Chlorocebus sabaeus FKBP7 (Peptidylprolyl isomerase)

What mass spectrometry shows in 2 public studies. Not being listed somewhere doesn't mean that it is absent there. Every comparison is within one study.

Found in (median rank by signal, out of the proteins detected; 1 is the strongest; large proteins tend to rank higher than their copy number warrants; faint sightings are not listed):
  Vero E6 cells: no. 3000 of 6100 (1 study)
  Vero E6 cells (Chlorocebus sabaeus with Severe acute respiratory syndrome coronavirus 2): no. 3300 of 6100 (1 study)
  COS-7 cells: no. 4100 of 7900 (1 study)